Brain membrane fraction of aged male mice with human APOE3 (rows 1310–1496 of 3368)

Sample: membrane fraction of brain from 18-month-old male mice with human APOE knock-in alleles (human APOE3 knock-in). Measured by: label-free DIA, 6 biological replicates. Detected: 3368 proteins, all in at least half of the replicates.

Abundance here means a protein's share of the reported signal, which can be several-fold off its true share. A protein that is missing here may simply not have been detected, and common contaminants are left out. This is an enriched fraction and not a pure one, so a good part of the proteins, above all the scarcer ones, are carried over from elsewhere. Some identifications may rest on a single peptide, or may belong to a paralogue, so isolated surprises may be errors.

1310. Srgap3; 96 ppm
1311. Cbr4; 96 ppm, known location: mitochondrion
1312. Dlgap1; 95 ppm, known location: cell membrane and postsynaptic density
1313. Chmp3; 95 ppm, known location: cytoplasm and cytosol
1314. Lamtor1; 95 ppm, known location: lysosome and late endosome membrane
1315. Reep2; 95 ppm, known location: membrane
1316. Fabp3; 95 ppm, known location: cytoplasm
1317. Rps26; 95 ppm, known location: cytoplasm and cytosol
1318. Col4a1; 95 ppm, known location: secreted and extracellular space
1319. Txn; 95 ppm, known location: nucleus and cytoplasm
1320. Rdh14; 95 ppm
1321. Tktl1; 94 ppm, known location: cytoplasm
1322. Snx3; 94 ppm, known location: early endosome and cytoplasmic vesicle
1323. Atp5mc2; 94 ppm, detected in 5 of 6, known location: mitochondrion
1324. Nop56; 94 ppm, known location: nucleus and nucleolus
1325. Gpd1l; 94 ppm, known location: cytoplasm
1326. Dnaja2; 94 ppm, known location: membrane
1327. Pdp1; 94 ppm, known location: mitochondrion
1328. Mmut; 94 ppm, known location: mitochondrion and cytoplasm
1329. Iqsec3; 94 ppm, known location: cytoplasm and postsynaptic density
1330. Lrpprc; 93 ppm, known location: mitochondrion and nucleus
1331. Osbpl8; 93 ppm, known location: endoplasmic reticulum and nucleus
1332. Ndufb1; 93 ppm, known location: mitochondrion
1333. Nars1; 93 ppm, known location: cytoplasm
1334. Prph; 93 ppm, known location: cytoplasm and cytoskeleton
1335. Vma21; 93 ppm, known location: endoplasmic reticulum and cytoplasmic vesicle
1336. Slc24a4; 93 ppm, known location: cell membrane and cytoplasm
1337. Timm29; 93 ppm, known location: mitochondrion
1338. Cdk5; 93 ppm, known location: nucleus and cytoplasm
1339. Rap1gds1; 93 ppm, known location: cytoplasm and cytosol
1340. Ajm1; 93 ppm, known location: apical cell membrane and cell projection
1341. Trap1; 93 ppm, known location: mitochondrion
1342. Dync1i1; 93 ppm, known location: cytoplasm and chromosome
1343. Tanc2; 92 ppm, known location: cell projection and dendritic spine
1344. Pgrmc2; 92 ppm, known location: membrane and nucleus
1345. Ddt; 92 ppm, known location: cytoplasm
1346. Ppp1cc; 92 ppm, known location: cytoplasm and nucleus
1347. Usp9x; 92 ppm, known location: cytoplasm and cytosol
1348. Cdc42bpb; 92 ppm, known location: cytoplasm and cell membrane
1349. Hmgcl; 92 ppm, known location: mitochondrion and peroxisome
1350. Hmga1; 92 ppm, known location: nucleus and chromosome
1351. Rab4b; 92 ppm, known location: cell membrane and early endosome membrane
1352. Hexb; 92 ppm, known location: lysosome and cytoplasmic vesicle
1353. Fbxo41; 91 ppm
1354. Cpne5; 91 ppm, known location: perikaryon and cell projection
1355. Cacng8; 91 ppm, known location: cell membrane and postsynaptic density membrane
1356. Rapgef4; 91 ppm, known location: cytoplasm and membrane
1357. Ppp2r2a; 91 ppm
1358. Ptpa; 91 ppm, known location: cytoplasm and nucleus
1359. Acsf2; 91 ppm, known location: mitochondrion
1360. Grid2; 91 ppm, known location: postsynaptic cell membrane
1361. Twf2; 90 ppm, known location: cytoplasm and cytoskeleton
1362. Lrp1; 90 ppm, known location: cell membrane and membrane
1363. Adcy1; 90 ppm, known location: membrane and cell membrane
1364. Mrps30; 90 ppm, detected in 3 of 6, known location: mitochondrion
1365. Oxsr1; 90 ppm, known location: cytoplasm
1366. Rpl26; 90 ppm, detected in 3 of 6, known location: cytoplasm
1367. Eif4h; 90 ppm, known location: cytoplasm and perinuclear region
1368. Nckipsd; 90 ppm, known location: nucleus
1369. Surf4; 90 ppm, known location: endoplasmic reticulum and Golgi
1370. Entpd2; 90 ppm, known location: cell membrane
1371. Rab21; 90 ppm, known location: endoplasmic reticulum and Golgi
1372. Fubp1; 90 ppm, known location: nucleus
1373. Lman1; 90 ppm, known location: endoplasmic reticulum and Golgi
1374. Vat1l; 89 ppm
1375. Hsph1; 89 ppm, known location: cytoplasm and nucleus
1376. Dnaja3; 89 ppm, known location: mitochondrion and cytoplasm
1377. Vcl; 89 ppm, known location: cell membrane and cell junction
1378. Astn1; 89 ppm, known location: cell membrane and perikaryon
1379. Wars1; 89 ppm, known location: cytoplasm
1380. Map6d1; 89 ppm, known location: Golgi and cytoplasm
1381. Psma1; 89 ppm, known location: cytoplasm and nucleus
1382. Rpl21; 89 ppm, known location: cytoplasm and cytosol
1383. Clasp1; 89 ppm, known location: cytoplasm and cytoskeleton
1384. Htra1; 88 ppm, known location: cell membrane and secreted
1385. Hsdl1; 88 ppm, known location: mitochondrion
1386. Agap2; 88 ppm, known location: cytoplasm and nucleus
1387. Ssb; 88 ppm, known location: nucleus
1388. Scamp4; 88 ppm, known location: membrane
1389. Csnk2a1; 88 ppm, known location: nucleus
1390. Rbm39; 88 ppm, known location: nucleus
1391. Plppr3; 88 ppm, known location: membrane
1392. Isoc2a; 88 ppm, known location: cytoplasm and nucleus
1393. C1qa; 88 ppm, known location: secreted and cell surface
1394. Rab5b; 88 ppm, known location: cell membrane and early endosome membrane
1395. Ppid; 88 ppm, known location: cytoplasm and nucleus
1396. Itsn1; 88 ppm, known location: endomembrane system and synapse
1397. Gad2; 88 ppm, known location: cytoplasm and cytosol
1398. Arfgap1; 87 ppm, known location: cytoplasm and Golgi
1399. Efr3b; 87 ppm, known location: cell membrane and cytoplasm
1400. Dstn; 87 ppm
1401. Map7d1; 87 ppm, known location: cytoplasm and cytoskeleton
1402. Ak3; 87 ppm, known location: mitochondrion
1403. Alg2; 87 ppm, known location: endoplasmic reticulum
1404. Gad1; 87 ppm
1405. Lamp5; 86 ppm, known location: cytoplasmic vesicle membrane and cell membrane
1406. Rab11fip5; 86 ppm, known location: cytoplasm and recycling endosome membrane
1407. Comt; 86 ppm, known location: cytoplasm and cell membrane
1408. Bcl2l13; 86 ppm, known location: mitochondrion
1409. Arrb1; 86 ppm, known location: cytoplasm and nucleus
1410. Pitpnm1; 86 ppm, known location: cytoplasm and Golgi
1411. Arfip2; 86 ppm, known location: Golgi
1412. Arhgef9; 86 ppm, known location: cytoplasm and postsynaptic density
1413. Rps11; 86 ppm, known location: cytoplasm and nucleus
1414. Kcnip4; 86 ppm, known location: cell membrane and cytoplasm
1415. Xkr4; 86 ppm, known location: cell membrane
1416. Taldo1; 86 ppm, known location: nucleus and cytoplasm
1417. Prkcsh; 86 ppm, known location: endoplasmic reticulum
1418. Ablim1; 86 ppm, known location: cytoplasm and cytoskeleton
1419. Coro2a; 86 ppm
1420. Cask; 86 ppm, known location: nucleus and cytoplasm
1421. Faf2; 86 ppm, known location: cytoplasm and lipid droplet
1422. Trim28; 86 ppm, known location: nucleus
1423. Mpdu1; 85 ppm, known location: membrane
1424. Dmd; 85 ppm, known location: cell membrane and sarcolemma
1425. Dhx15; 85 ppm, known location: nucleus and nucleolus
1426. Pde10a; 85 ppm, known location: cytoplasm and cytosol
1427. Ddx17; 85 ppm, known location: nucleus and nucleolus
1428. Fyn; 85 ppm, known location: cytoplasm and nucleus
1429. Tp53bp1; 85 ppm, known location: nucleus and chromosome
1430. Rab23; 85 ppm, known location: cell membrane and cytoplasm
1431. Nrxn1; 85 ppm, known location: presynaptic cell membrane
1432. Htra2; 85 ppm, known location: mitochondrion
1433. Lancl1; 85 ppm, known location: cytoplasm and cell membrane
1434. Snph; 85 ppm, known location: membrane and synapse
1435. Cotl1; 84 ppm, known location: cytoplasm and cytoskeleton
1436. Gdpd1; 84 ppm, known location: cytoplasm and membrane
1437. Svip; 84 ppm, known location: membrane and smooth endoplasmic reticulum membrane
1438. Rtcb; 84 ppm, known location: nucleus and cytoplasm
1439. Fkbp8; 84 ppm, known location: mitochondrion
1440. Aldh3a2; 84 ppm, known location: membrane and microsome membrane
1441. Nudt21; 84 ppm, known location: nucleus and cytoplasm
1442. Prpf8; 84 ppm, known location: nucleus
1443. Ube2d3; 84 ppm, known location: cell membrane and endosome membrane
1444. Ppp3cc; 84 ppm, known location: mitochondrion
1445. Dad1; 83 ppm, known location: endoplasmic reticulum
1446. Bcs1l; 83 ppm, known location: mitochondrion
1447. RTRAF; 83 ppm, known location: nucleus and cytoplasm
1448. Ptbp1; 83 ppm, known location: nucleus
1449. Rpl19; 83 ppm, known location: cytoplasm
1450. Eif3f; 83 ppm, known location: cytoplasm
1451. Smpd3; 83 ppm, known location: Golgi and cell membrane
1452. Pdk1; 83 ppm, known location: mitochondrion
1453. Ap1m1; 83 ppm, known location: Golgi and cytoplasmic vesicle
1454. Anxa11; 83 ppm, detected in 3 of 6, known location: cytoplasm and melanosome
1455. Prodh; 83 ppm, known location: mitochondrion
1456. Apoe; 83 ppm, known location: secreted and extracellular space
1457. Mapk3; 83 ppm, known location: cytoplasm and nucleus
1458. Tfam; 82 ppm, known location: mitochondrion and nucleus
1459. L2hgdh; 82 ppm, known location: mitochondrion
1460. Slc7a14; 82 ppm, known location: lysosome
1461. Mtdh; 82 ppm, known location: endoplasmic reticulum and nucleus
1462. Fam241b; 82 ppm, known location: membrane
1463. Kcnd2; 82 ppm, known location: cell membrane and cell projection
1464. Pdcd6ip; 82 ppm, known location: cytoplasm and cytosol
1465. Psma6; 82 ppm, known location: cytoplasm and nucleus
1466. Scn4b; 82 ppm, known location: cell membrane
1467. Serpinb1a; 82 ppm, known location: secreted and cytoplasm
1468. Dst; 82 ppm, known location: cytoplasm and cytoskeleton
1469. Acot11; 82 ppm, known location: mitochondrion and cytoplasm
1470. Crocc; 82 ppm, known location: cytoplasm and cytoskeleton
1471. Clu; 82 ppm, known location: secreted and nucleus
1472. Camk4; 82 ppm, known location: cytoplasm and nucleus
1473. Snrpa1; 82 ppm, known location: nucleus
1474. Mapre2; 82 ppm, known location: cytoplasm and cytoskeleton
1475. Cirbp; 81 ppm, known location: nucleus and nucleoplasm
1476. Trim3; 81 ppm, known location: cytoplasm and early endosome
1477. Hycc2; 81 ppm, known location: cytoplasm and cytosol
1478. Scrn1; 81 ppm, known location: cytoplasm
1479. Prxl2b; 81 ppm, known location: cytoplasm and cytosol
1480. Puf60; 81 ppm, known location: nucleus
1481. Gcdh; 81 ppm, known location: mitochondrion
1482. Slc25a27; 81 ppm, known location: mitochondrion and cell projection
1483. Rps20; 81 ppm, known location: cytoplasm
1484. Gabbr1; 81 ppm, known location: cell membrane and postsynaptic cell membrane
1485. Dhcr7; 81 ppm, known location: endoplasmic reticulum
1486. Prpsap2; 81 ppm
1487. Snx12; 81 ppm, known location: membrane
1488. Snu13; 81 ppm, known location: nucleus and nucleolus
1489. Rpl15; 81 ppm, known location: cytoplasm
1490. Tmem256; 81 ppm, known location: membrane
1491. Lrrc4b; 80 ppm, known location: membrane and presynaptic cell membrane
1492. Cacna1e; 80 ppm, known location: membrane
1493. Grin2b; 80 ppm, known location: cell membrane and postsynaptic cell membrane
1494. Snrpa; 80 ppm, known location: nucleus
1495. Vps51; 80 ppm, known location: Golgi and recycling endosome
1496. Pfkl; 80 ppm, known location: cytoplasm